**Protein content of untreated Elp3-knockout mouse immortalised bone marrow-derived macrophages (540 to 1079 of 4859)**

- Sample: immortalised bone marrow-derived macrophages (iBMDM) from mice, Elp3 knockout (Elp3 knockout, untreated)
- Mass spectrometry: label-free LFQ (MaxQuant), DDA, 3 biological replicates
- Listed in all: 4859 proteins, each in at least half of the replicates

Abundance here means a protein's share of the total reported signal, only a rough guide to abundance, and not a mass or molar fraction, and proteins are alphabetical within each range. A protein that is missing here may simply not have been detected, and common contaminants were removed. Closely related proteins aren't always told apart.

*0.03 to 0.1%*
Lysophosphatidylserine lipase ABHD12 (Abhd12); Long-chain specific acyl-CoA dehydrogenase, mitochondrial (Acadl); Acetyl-CoA acetyltransferase, cytosolic (Acat2); Apoptotic chromatin condensation inducer in the nucleus (Acin1); Aconitate hydratase, mitochondrial (Aco2); Adenylosuccinate lyase (Adsl); Alkyldihydroxyacetonephosphate synthase, peroxisomal (Agps); Aminoacyl tRNA synthase complex-interacting multifunctional protein 2 (Aimp2); Fructose-bisphosphate aldolase C (Aldoc); Annexin A4 (Anxa4); Rho GDP-dissociation inhibitor 2 (Arhgdib).
Atlastin-3 (Atl3); ATPase inhibitor, mitochondrial (Atp5if1); ATP synthase F(0) complex subunit g, mitochondrial (Atp5mg); Ataxin-2-like protein (Atxn2l); Tyrosine-protein kinase BAZ1B (Baz1b); Branched-chain-amino-acid aminotransferase, cytosolic (Bcat1); Transcription factor BTF3 (Btf3); Calmodulin-3 (Calm3/Calm2/Calm1); F-actin-capping protein subunit alpha-1 (Capza1); Coiled-coil domain-containing protein 22 (Ccdc22); T-complex protein 1 subunit delta (Cct4).
T-complex protein 1 subunit epsilon (Cct5); T-complex protein 1 subunit theta (Cct8); CMRF35-like molecule 8 (Cd300a); H-2 class II histocompatibility antigen gamma chain (Cd74); Mitochondrial tRNA methylthiotransferase CDK5RAP1 (Cdk5rap1); Properdin (Cfp); MICOS complex subunit Mic19 (Chchd3); Calcium homeostasis endoplasmic reticulum protein (Cherp); Cytosolic non-specific dipeptidase (Cndp2); Coatomer subunit beta (Copb1); Cytochrome c oxidase subunit 5B, mitochondrial (Cox5b).
Cleavage and polyadenylation specificity factor subunit 6 (Cpsf6); Cold shock domain-containing protein E1 (Csde1); Cleavage stimulation factor subunit 1 (Cstf1); Cleavage stimulation factor subunit 2 (Cstf2); Procathepsin L (Ctsl); NADH-cytochrome b5 reductase 1 (Cyb5r1); Acyl-CoA-binding protein (Dbi); H/ACA ribonucleoprotein complex subunit DKC1 (Dkc1); DnaJ homolog subfamily A member 1 (Dnaja1); DnaJ homolog subfamily A member 2 (Dnaja2); DNA (cytosine-5)-methyltransferase 1 (Dnmt1).
Deoxynucleotidyltransferase terminal-interacting protein 2 (Dnttip2); Eukaryotic translation elongation factor 1 epsilon-1 (Eef1e1); EF-hand domain-containing protein D2 (Efhd2); Elongation factor-like GTPase 1 (Efl1); Eukaryotic translation initiation factor 2 subunit 1 (Eif2s1); Eukaryotic translation initiation factor 4 gamma 1 (Eif4g1); Eukaryotic translation initiation factor 4 gamma 2 (Eif4g2); Emerin (Emd); ERO1-like protein alpha (Ero1a); Phenylalanine--tRNA ligase beta subunit (Farsb); Four and a half LIM domains protein 3 (Fhl3).
Glycine--tRNA ligase (Gars1); Trifunctional purine biosynthetic protein adenosine-3 (Gart); Golgi apparatus protein 1 (Glg1); Glyoxalase domain-containing protein 4 (Glod4); Glutaminase kidney isoform, mitochondrial (Gls); GMP synthase [glutamine-hydrolyzing] (Gmps); Guanine nucleotide-binding protein G(i) subunit alpha-2 (Gnai2); General transcription factor II-I (Gtf2i); Histone H1.5 (H1-5); Trifunctional enzyme subunit alpha, mitochondrial (Hadha); Holocytochrome c-type synthase (Hccs).
Protein HEXIM1 (Hexim1); Non-histone chromosomal protein HMG-17 (Hmgn2); Hippocalcin-like protein 1 (Hpcal1); Isoleucine--tRNA ligase, cytoplasmic (Iars1); Insulin-degrading enzyme (Ide); Gamma-interferon-inducible lysosomal thiol reductase (Ifi30); Protein Red (Ik); Scaffold protein ILK (Ilk); Integrin beta-1 (Itgb1); Lysine--tRNA ligase (Kars1); Importin subunit alpha-5 (Kpna1).
RNA polymerase-associated protein LEO1 (Leo1); Protein lin-7 homolog C (Lin7c); Leucyl-cystinyl aminopeptidase (Lnpep); Leucine-rich PPR motif-containing protein, mitochondrial (Lrpprc); Leucine-rich repeat flightless-interacting protein 1 (Lrrfip1); Core histone macro-H2A.1 (Macroh2a1); Dual specificity mitogen-activated protein kinase kinase 1 (Map2k1); Methionine--tRNA ligase, cytoplasmic (Mars1); Protein max (Max); Protein MEMO1 (Memo1); Methionine aminopeptidase 1 (Metap1).
Large ribosomal subunit protein mL42 (Mrpl42); Small ribosomal subunit protein mS22 (Mrps22); Small ribosomal subunit protein mS25 (Mrps25); C-1-tetrahydrofolate synthase, cytoplasmic (Mthfd1); Nascent polypeptide-associated complex subunit alpha, muscle-specific form (Naca); N-acetylneuraminate-9-phosphate synthase (Nans); Nuclear autoantigenic sperm protein (Nasp); Nuclear receptor coactivator 4 (Ncoa4); NADH dehydrogenase [ubiquinone] 1 alpha subcomplex subunit 8 (Ndufa8); NADH dehydrogenase [ubiquinone] iron-sulfur protein 8, mitochondrial (Ndufs8); 60S ribosome subunit biogenesis protein NIP7 homolog (Nip7).
Nucleolar and coiled-body phosphoprotein 1 (Nolc1); Nucleolar protein 16 (Nop16); Nucleobindin-1 (Nucb1); ADP-sugar pyrophosphatase (Nudt5); Nuclear mitotic apparatus protein 1 (Numa1); Nuclear pore complex protein Nup54 (Nup54); 2-oxoglutarate dehydrogenase complex component E1 (Ogdh); Obg-like ATPase 1 (Ola1); ATPase PAAT (Paat); Phosphoenolpyruvate carboxykinase [GTP], mitochondrial (Pck2); Phosphatidylethanolamine-binding protein 1 (Pebp1).
ATP-dependent 6-phosphofructokinase, platelet type (Pfkp); Prohibitin-2 (Phb2); Phosphatidylinositol transfer protein alpha isoform (Pitpna); Pleiotropic regulator 1 (Plrg1); DNA-directed RNA polymerases I, II, and III subunit RPABC1 (Polr2e); NADPH--cytochrome P450 reductase (Por); Inorganic pyrophosphatase 2, mitochondrial (Ppa2); Peptidyl-prolyl cis-trans isomerase F, mitochondrial (Ppif); Serine/threonine-protein phosphatase PP1-alpha catalytic subunit (Ppp1ca); PC4 and SFRS1-interacting protein (Psip1); Proteasome subunit alpha type-6 (Psma6).
Proteasome subunit beta type-1 (Psmb1); Proteasome subunit beta type-4 (Psmb4); 26S proteasome regulatory subunit 7 (Psmc2); 26S proteasome regulatory subunit 8 (Psmc5); 26S proteasome non-ATPase regulatory subunit 13 (Psmd13); 26S proteasome non-ATPase regulatory subunit 6 (Psmd6); 26S proteasome non-ATPase regulatory subunit 9 (Psmd9); Proteasome activator complex subunit 2 (Psme2); Ras-related protein Rab-11A (Rab11a); E3 SUMO-protein ligase RanBP2 (Ranbp2); Ran GTPase-activating protein 1 (Rangap1).
Arginine--tRNA ligase, cytoplasmic (Rars1); Splicing factor 45 (Rbm17); Transforming protein RhoA (Rhoa); Ribonuclease inhibitor (Rnh1); Large ribosomal subunit protein uL14 (Rpl23); Large ribosomal subunit protein eL30 (Rpl30); Large ribosomal subunit protein eL32 (Rpl32); Large ribosomal subunit protein P1 (Rplp1); Small ribosomal subunit protein uS17 (Rps11); Small ribosomal subunit protein eS21 (Rps21); Small ribosomal subunit protein eS6 (Rps6).
RNA transcription, translation and transport factor protein (RTRAF); RuvB-like 2 (Ruvbl2); Stearoyl-CoA desaturase 2 (Scd2); Protein transport protein Sec61 subunit alpha isoform 1 (Sec61a1); S-phase kinase-associated protein 1 (Skp1); Sodium- and chloride-dependent taurine transporter (Slc6a6); SAFB-like transcription modulator (Sltm); Sterol O-acyltransferase 1 (Soat1); Sequestosome-1 (Sqstm1); Serine/arginine-rich splicing factor 6 (Srsf6); Serine/threonine-protein kinase 10 (Stk10).
Transforming acidic coiled-coil-containing protein 3 (Tacc3); Transmembrane 9 superfamily member 2 (Tm9sf2); Transmembrane emp24 domain-containing protein 10 (Tmed10); Tropomodulin-3 (Tmod3); Tumor protein D54 (Tpd52l2); Nucleoprotein TPR (Tpr); Heat shock protein 75 kDa, mitochondrial (Trap1); CCA tRNA nucleotidyltransferase 1, mitochondrial (Trnt1); Thioredoxin domain-containing protein 5 (Txndc5); Thioredoxin reductase 1, cytoplasmic (Txnrd1); UDP-N-acetylhexosamine pyrophosphorylase-like protein 1 (Uap1l1).
Ubiquitin-like modifier-activating enzyme 1 (Uba1); SUMO-conjugating enzyme UBC9 (Ube2i); Ubiquitin-conjugating enzyme E2 N (Ube2n); UBX domain-containing protein 4 (Ubxn4); E3 ubiquitin-protein ligase UHRF1 (Uhrf1); Cytochrome b-c1 complex subunit 2, mitochondrial (Uqcrc2); Ubiquitin carboxyl-terminal hydrolase 14 (Usp14); U3 small nucleolar RNA-associated protein 14 homolog A (Utp14a); Valine--tRNA ligase (Vars1); Non-selective voltage-gated ion channel VDAC2 (Vdac2); Vacuolar protein sorting-associated protein 4B (Vps4b).
5'-3' exoribonuclease 2 (Xrn2); YTH domain-containing family protein 2 (Ythdf2); CAAX prenyl protease 1 homolog (Zmpste24).

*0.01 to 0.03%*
Acyl-coenzyme A thioesterase 9, mitochondrial (Acot9); Beta-centractin (Actr1b); Disintegrin and metalloproteinase domain-containing protein 10 (Adam10); Acireductone dioxygenase (Adi1); ADP-dependent glucokinase (Adpgk); 1-acyl-sn-glycerol-3-phosphate acyltransferase epsilon (Agpat5); A-kinase anchor protein 8 (Akap8); CD166 antigen (Alcam); Aminopeptidase N (Anpep); Annexin A3 (Anxa3); Adipocyte plasma membrane-associated protein (Apmap); ADP-ribosylation factor 6 (Arf6); Rho GTPase-activating protein 1 (Arhgap1); Rho GTPase-activating protein 25 (Arhgap25); Rho guanine nucleotide exchange factor 1 (Arhgef1); Actin-related protein 2/3 complex subunit 3 (Arpc3); Actin-related protein 2/3 complex subunit 5 (Arpc5); cAMP-regulated phosphoprotein 19 (Arpp19); Acid ceramidase (Asah1); Outer mitochondrial transmembrane helix translocase (Atad1); Renin receptor (Atp6ap2); V-type proton ATPase subunit d 1 (Atp6v0d1); V-type proton ATPase subunit B, brain isoform (Atp6v1b2); Ataxin-10 (Atxn10); Large proline-rich protein BAG6 (Bag6); Bromodomain adjacent to zinc finger domain protein 1A (Baz1a); B-cell receptor-associated protein 31 (Bcap31); Branched-chain-amino-acid aminotransferase, mitochondrial (Bcat2).
BH3-interacting domain death agonist (Bid); Bridging integrator 2 (Bin2); BolA-like protein 1 (Bola1); Ribosome biogenesis protein BOP1 (Bop1); Cullin-associated NEDD8-dissociated protein 1 (Cand1); Calpain small subunit 1 (Capns1); Caprin-1 (Caprin1); F-actin-capping protein subunit alpha-2 (Capza2); PAT complex subunit CCDC47 (Ccdc47); Copper chaperone for superoxide dismutase (Ccs); T-complex protein 1 subunit eta (Cct7); Cell division cycle 5-like protein (Cdc5l); Cyclin-dependent kinase 2 (Cdk2); Cyclin-dependent kinase 6 (Cdk6); CCAAT/enhancer-binding protein zeta (Cebpz); Cysteine and histidine-rich domain-containing protein 1 (Chordc1); Cytoskeleton-associated protein 4 (Ckap4); Cyclin-dependent kinases regulatory subunit 1 (Cks1b); Cyclin-dependent kinases regulatory subunit 2 (Cks2); N-acylneuraminate cytidylyltransferase (Cmas); UMP-CMP kinase (Cmpk1); Coactosin-like protein (Cotl1); Cleavage and polyadenylation specificity factor subunit 2 (Cpsf2); Protein CREG1 (Creg1); Casein kinase II subunit beta (Csnk2b); Cystatin-C (Cst3); Transcriptional repressor CTCF (Ctcf); Beta-catenin-like protein 1 (Ctnnbl1).
CTP synthase 1 (Ctps1); NADPH oxidase 2 (Cybb); Cytoplasmic FMR1-interacting protein 1 (Cyfip1); CYFIP-related Rac1 interactor B (Cyrib); Small ribosomal subunit protein mS29 (Dap3); Probable ATP-dependent RNA helicase DDX17 (Ddx17); ATP-dependent RNA helicase DDX24 (Ddx24); ATP-dependent RNA helicase DDX42 (Ddx42); Probable ATP-dependent RNA helicase DDX6 (Ddx6); Sphingolipid delta(4)-desaturase DES1 (Degs1); Protein DEK (Dek); Dihydrolipoyllysine-residue succinyltransferase component of 2-oxoglutarate dehydrogenase complex, mitochondrial (Dlst); Dynamin-1-like protein (Dnm1l); Dipeptidyl peptidase 3 (Dpp3); Protein dpy-30 homolog (Dpy30); Dual specificity protein phosphatase 3 (Dusp3); Deoxyuridine 5'-triphosphate nucleotidohydrolase (Dut); Cytoplasmic dynein 1 heavy chain 1 (Dync1h1); Dynein light chain 1, cytoplasmic (Dynll1/Dynll2); Probable rRNA-processing protein EBP2 (Ebna1bp2); Delta(3,5)-Delta(2,4)-dienoyl-CoA isomerase, mitochondrial (Ech1); Proteasome adapter and scaffold protein ECM29 (Ecpas); EH domain-containing protein 1 (Ehd1); Probable RNA-binding protein EIF1AD (Eif1ad); Eukaryotic translation initiation factor 2A (Eif2a); Eukaryotic translation initiation factor 3 subunit B (Eif3b); Eukaryotic translation initiation factor 3 subunit D (Eif3d); Eukaryotic translation initiation factor 3 subunit K (Eif3k).
Eukaryotic translation initiation factor 4E (Eif4e); Eukaryotic translation initiation factor 5 (Eif5); Eukaryotic translation initiation factor 5B (Eif5b); Engulfment and cell motility protein 1 (Elmo1); Elongin-A (Eloa); Elongin-B (Elob); ER membrane protein complex subunit 1 (Emc1); Protein 4.1 (Epb41); Endoplasmic reticulum-Golgi intermediate compartment protein 1 (Ergic1); Enhancer of rudimentary homolog (Erh); Endoplasmic reticulum resident protein 44 (Erp44); Extended synaptotagmin-1 (Esyt1); Exosome complex component 10 (Exosc10); Fatty acid-binding protein 5 (Fabp5); Protein FAM50A (Fam50a/Fam50b); Farnesyl pyrophosphate synthase (Fdps); Ferritin light chain 1 (Ftl1); FYN-binding protein 1 (Fyb1); 2-amino-3-ketobutyrate coenzyme A ligase, mitochondrial (Gcat); Elongation factor G, mitochondrial (Gfm1); Glutamine--fructose-6-phosphate aminotransferase [isomerizing] 1 (Gfpt1); Gamma-glutamyl hydrolase (Ggh); GRB10-interacting GYF protein 2 (Gigyf2); Cytokine-like nuclear factor N-PAC (Glyr1); Guanine nucleotide-binding protein G(I)/G(S)/G(O) subunit gamma-5 (Gng5); Golgi reassembly-stacking protein 2 (Gorasp2); Transmembrane glycoprotein NMB (Gpnmb); Growth factor receptor-bound protein 2 (Grb2).
G-rich sequence factor 1 (Grsf1); Glutamate-rich WD repeat-containing protein 1 (Grwd1); Glutathione S-transferase Mu 1 (Gstm1); Trifunctional enzyme subunit beta, mitochondrial (Hadhb); Histone acetyltransferase type B catalytic subunit (Hat1); Vigilin (Hdlbp); Beta-hexosaminidase subunit beta (Hexb); Hexokinase-3 (Hk3); Hydroxymethylglutaryl-CoA synthase, cytoplasmic (Hmgcs1); Heterogeneous nuclear ribonucleoprotein U-like protein 1 (Hnrnpul1); Hsp70-binding protein 1 (Hspbp1); 17S U2 SnRNP complex component HTATSF1 (Htatsf1); Serine protease HTRA2, mitochondrial (Htra2); E3 ubiquitin-protein ligase HUWE1 (Huwe1); Isopentenyl-diphosphate Delta-isomerase 1 (Idi1); Interferon-induced transmembrane protein 3 (Ifitm3); Immunoglobulin-binding protein 1 (Igbp1); DNA-binding protein Ikaros (Ikzf1); MICOS complex subunit Mic60 (Immt); U3 small nucleolar ribonucleoprotein protein IMP4 (Imp4); Phosphatidylinositol 3,4,5-trisphosphate 5-phosphatase 1 (Inpp5d); Importin-7 (Ipo7); Interferon regulatory factor 2-binding protein 2 (Irf2bp2); Integrin alpha-4 (Itga4); Integrin beta-2 (Itgb2); Inosine triphosphate pyrophosphatase (Itpa); Isovaleryl-CoA dehydrogenase, mitochondrial (Ivd); Kinesin-1 heavy chain (Kif5b).
Importin subunit alpha-1 (Kpna2); Lysosome-associated membrane glycoprotein 2 (Lamp2); La-related protein 1 (Larp1); Delta(14)-sterol reductase LBR (Lbr); Lysosomal acid lipase/cholesteryl ester hydrolase (Lipa); Lon protease homolog, mitochondrial (Lonp1); Leukotriene A-4 hydrolase (Lta4h); Putative RNA-binding protein Luc7-like 1 (Luc7l); Cell growth-regulating nucleolar protein (Lyar); Acyl-protein thioesterase 2 (Lypla2); Cation-dependent mannose-6-phosphate receptor (M6pr); Microtubule-actin cross-linking factor 1, isoforms 1/2/3/4 (Macf1); Microtubule-associated protein 1S (Map1s); Mitogen-activated protein kinase 14 (Mapk14); Microtubule-associated protein RP/EB family member 1 (Mapre1); Serine/threonine-protein kinase MARK2 (Mark2); Methionine adenosyltransferase 2 subunit beta (Mat2b); Myc-associated zinc finger protein (Maz); Multiple coagulation factor deficiency protein 2 homolog (Mcfd2); DNA replication licensing factor MCM6 (Mcm6); Malate dehydrogenase, cytoplasmic (Mdh1); Proliferation marker protein Ki-67 (Mki67); ER membrane protein complex subunit 5 (Mmgt1); Mannosyl-oligosaccharide glucosidase (Mogs); Large ribosomal subunit protein bL12m (Mrpl12); Small ribosomal subunit protein bS16m (Mrps16); Large ribosomal subunit protein mL65 (Mrps30); Small ribosomal subunit protein mS34 (Mrps34).
Small ribosomal subunit protein uS7m (Mrps7); Small ribosomal subunit protein uS9m (Mrps9); Metastasis-associated protein MTA2 (Mta2); Mitochondrial carrier homolog 2 (Mtch2); Cytochrome c oxidase subunit 1 (Mtco1); Cytochrome c oxidase subunit 2 (Mtco2); Exosome RNA helicase MTR4 (Mtrex); Major vault protein (Mvp); c-Myc-binding protein (Mycbp); MYG1 exonuclease (Myg1); Unconventional myosin-Ig (Myo1g); Myoferlin (Myof); N-alpha-acetyltransferase 40 (Naa40); N-acetylglucosamine-1-phosphodiester alpha-N-acetylglucosaminidase (Nagpa); Nicotinamide phosphoribosyltransferase (Nampt); Asparagine--tRNA ligase, cytoplasmic (Nars1); RNA cytidine acetyltransferase (Nat10); Neutral cholesterol ester hydrolase 1 (Nceh1); Neutrophil cytosol factor 2 (Ncf2); Nck-associated protein 1-like (Nckap1l); BOS complex subunit NCLN (Ncln); Nuclear receptor coactivator 5 (Ncoa5); Protein NDRG1 (Ndrg1); Cytochrome c oxidase subunit NDUFA4 (Ndufa4); NADH dehydrogenase [ubiquinone] 1 alpha subcomplex subunit 6 (Ndufa6); Acyl carrier protein, mitochondrial (Ndufab1); NADH dehydrogenase [ubiquinone] iron-sulfur protein 2, mitochondrial (Ndufs2); Cysteine desulfurase (Nfs1).
H/ACA ribonucleoprotein complex subunit 2 (Nhp2); Protein Niban 1 (Niban1); MKI67 FHA domain-interacting nucleolar phosphoprotein (Nifk); RNA-binding protein NOB1 (Nob1); Nucleolar complex protein 2 homolog (Noc2l); Nucleolar protein 6 (Nol6); BOS complex subunit NOMO1 (Nomo1); H/ACA ribonucleoprotein complex subunit 3 (Nop10); 28S rRNA (cytosine-C(5))-methyltransferase (Nop2); Nucleolar protein 58 (Nop58); Probable aminopeptidase NPEPL1 (Npepl1); Sterol-4-alpha-carboxylate 3-dehydrogenase, decarboxylating (Nsdhl); Vesicle-fusing ATPase (Nsf); Cleavage and polyadenylation specificity factor subunit 5 (Nudt21); Nuclear pore complex protein Nup133 (Nup133); Nucleoporin Nup43 (Nup43); Nuclear pore complex protein Nup88 (Nup88); Oxysterol-binding protein-related protein 8 (Osbpl8); Deubiquitinase OTUD6B (Otud6b); OTU domain-containing protein 7B (Otud7b); MLV-related proviral Env polyprotein (P10404); Serine/threonine-protein kinase PAK 2 (Pak2); Poly(A)-specific ribonuclease PARN (Parn); Protein-L-isoaspartate(D-aspartate) O-methyltransferase (Pcmt1); Sister chromatid cohesion protein PDS5 homolog A (Pds5a); Prefoldin subunit 6 (Pfdn6); Serine/threonine-protein phosphatase PGAM5, mitochondrial (Pgam5); 6-phosphogluconolactonase (Pgls).
Peptidyl-prolyl cis-trans isomerase NIMA-interacting 1 (Pin1); Cytosolic phospholipase A2 (Pla2g4a); Perilipin-3 (Plin3); Pyridoxal phosphate homeostasis protein (Plpbp); Plastin-3 (Pls3); Plexin-B2 (Plxnb2); Phosphomannomutase 2 (Pmm2); Mitochondrial-processing peptidase subunit alpha (Pmpca); Mitochondrial-processing peptidase subunit beta (Pmpcb); Serum paraoxonase/arylesterase 2 (Pon2); Inorganic pyrophosphatase (Ppa1); Peptidyl-prolyl cis-trans isomerase B (Ppib); Peptidyl-prolyl cis-trans isomerase D (Ppid); Protein phosphatase 1 regulatory subunit 12C (Ppp1r12c); Serine/threonine-protein phosphatase 2A 55 kDa regulatory subunit B alpha isoform (Ppp2r2a); Peroxiredoxin-5, mitochondrial (Prdx5); Prolyl endopeptidase (Prep); U4/U6 small nuclear ribonucleoprotein Prp4 (Prpf4); Pre-mRNA-processing factor 40 homolog A (Prpf40a); Pre-mRNA-processing factor 6 (Prpf6); Pre-mRNA-processing-splicing factor 8 (Prpf8); Proteasome subunit alpha type-2 (Psma2); Proteasome subunit alpha type-5 (Psma5); Proteasome subunit beta type-5 (Psmb5); 26S proteasome non-ATPase regulatory subunit 1 (Psmd1); 26S proteasome non-ATPase regulatory subunit 3 (Psmd3); Proteasome activator complex subunit 1 (Psme1); Proteasome activator complex subunit 3 (Psme3).
Proteasome inhibitor PI31 subunit (Psmf1); Polypyrimidine tract-binding protein 3 (Ptbp3); Tyrosine-protein phosphatase non-receptor type 18 (Ptpn18); Putative peptidyl-tRNA hydrolase PTRHD1 (Ptrhd1); Periodic tryptophan protein 1 homolog (Pwp1); Periodic tryptophan protein 2 homolog (Pwp2); Paxillin (Pxn); Pyrroline-5-carboxylate reductase 2 (Pycr2); Ras-related protein Rab-31 (Rab31); Ribonucleoprotein PTB-binding 1 (Raver1); RNA-binding protein 10 (Rbm10); RNA-binding protein 5 (Rbm5); RNA-binding protein 7 (Rbm7); Regulator of chromosome condensation (Rcc1); Protein RCC2 (Rcc2); Retinol dehydrogenase 11 (Rdh11); Radixin (Rdx); Regulator of G-protein signaling 14 (Rgs14); RNA-binding protein with serine-rich domain 1 (Rnps1); Large ribosomal subunit protein eL13 (Rpl13); Large ribosomal subunit protein eL14 (Rpl14); Large ribosomal subunit protein eL21 (Rpl21); Large ribosomal subunit protein eL28 (Rpl28); Dolichyl-diphosphooligosaccharide--protein glycosyltransferase subunit 2 (Rpn2); Small ribosomal subunit protein eS25 (Rps25); Ribonucleoside-diphosphate reductase large subunit (Rrm1); Ribosomal RNA processing protein 1 homolog B (Rrp1b); U3 small nucleolar RNA-interacting protein 2 (Rrp9).
Ras suppressor protein 1 (Rsu1); RNA-splicing ligase RtcB homolog (Rtcb); RuvB-like 1 (Ruvbl1); SUMO-activating enzyme subunit 1 (Sae1); Sorting and assembly machinery component 50 homolog (Samm50); U4/U6.U5 tri-snRNP-associated protein 1 (Sart1); Protein SDA1 homolog (Sdad1); Succinate dehydrogenase [ubiquinone] iron-sulfur subunit, mitochondrial (Sdhb); Septin-2 (Septin2); Splicing factor 3A subunit 2 (Sf3a2); Splicing factor 3B subunit 2 (Sf3b2); Sideroflexin-1 (Sfxn1); Endophilin-B1 (Sh3glb1); SH3 and PX domain-containing protein 2B (Sh3pxd2b); Tyrosine-protein phosphatase non-receptor type substrate 1 (Sirpa); Superkiller complex protein 8 (Skic8); Electrogenic aspartate/glutamate antiporter SLC25A12, mitochondrial (Slc25a12); STE20-like serine/threonine-protein kinase (Slk); SWI/SNF complex subunit SMARCC1 (Smarcc1); U2 small nuclear ribonucleoprotein A' (Snrpa1); Small nuclear ribonucleoprotein Sm D2 (Snrpd2); Sorting nexin-1 (Snx1); Sorting nexin-12 (Snx12); Sorting nexin-5 (Snx5); Kinetochore protein Spc24 (Spc24); Signal peptidase complex subunit 2 (Spcs2); Osteopontin (Spp1); SLIT-ROBO Rho GTPase-activating protein 2 (Srgap2).
Serrate RNA effector molecule homolog (Srrt); Serine/arginine-rich splicing factor 9 (Srsf9); Translocon-associated protein subunit alpha (Ssr1); Translocon-associated protein subunit delta (Ssr4); Dolichyl-diphosphooligosaccharide--protein glycosyltransferase subunit STT3A (Stt3a); Dolichyl-diphosphooligosaccharide--protein glycosyltransferase subunit STT3B (Stt3b); Transcription elongation factor SPT6 (Supt6h); Pre-mRNA-splicing factor SYF2 (Syf2); Transgelin-2 (Tagln2); TAR DNA-binding protein 43 (Tardbp); Threonine--tRNA ligase 1, cytoplasmic (Tars1); Transducin beta-like protein 2 (Tbl2); Transcription elongation regulator 1 (Tcerg1); Treacle protein (Tcof1); Testin (Tes); THO complex subunit 7 homolog (Thoc7); THUMP domain-containing protein 1 (Thumpd1); Mitochondrial import inner membrane translocase subunit TIM44 (Timm44); Transmembrane 9 superfamily member 3 (Tm9sf3); Calcium load-activated calcium channel (Tmco1); Transmembrane emp24 domain-containing protein 5 (Tmed5); Transmembrane protein 33 (Tmem33); Sigma intracellular receptor 2 (Tmem97); Protein disulfide-isomerase TMX3 (Tmx3); Tumor necrosis factor alpha-induced protein 8-like protein 2 (Tnfaip8l2); Transportin-1 (Tnpo1); Mitochondrial import receptor subunit TOM40 homolog (Tomm40); DNA topoisomerase 1 (Top1).
Tripeptidyl-peptidase 2 (Tpp2); Transformer-2 protein homolog beta (Tra2b); tRNA (adenine(58)-N(1))-methyltransferase catalytic subunit TRMT61A (Trmt61a); Titin (Ttn); U2 snRNP-associated SURP motif-containing protein (U2surp); Ubiquitin-associated protein 2 (Ubap2); Ubiquitin-conjugating enzyme E2 variant 1 (Ube2v1/Ube2v2); Ubiquilin-1 (Ubqln1); Uridine 5'-monophosphate synthase (Umps); Regulator of nonsense transcripts 1 (Upf1); Cytochrome b-c1 complex subunit 7 (Uqcrb); Cytochrome b-c1 complex subunit 8 (Uqcrq); Ubiquitin carboxyl-terminal hydrolase 7 (Usp7); U3 small nucleolar RNA-associated protein 4 homolog (Utp4); Vesicle-associated membrane protein 8 (Vamp8); Non-selective voltage-gated ion channel VDAC1 (Vdac1); Vacuolar protein sorting-associated protein 26A (Vps26a); Vacuolar protein sorting-associated protein 29 (Vps29); Tryptophan--tRNA ligase, cytoplasmic (Wars1); Xaa-Pro aminopeptidase 1 (Xpnpep1); Exportin-1 (Xpo1); Tyrosine--tRNA ligase, cytoplasmic (Yars1); Y-box-binding protein 3 (Ybx3); 14-3-3 protein beta/alpha (Ywhab); Zinc finger CCCH domain-containing protein 11A (Zc3h11a).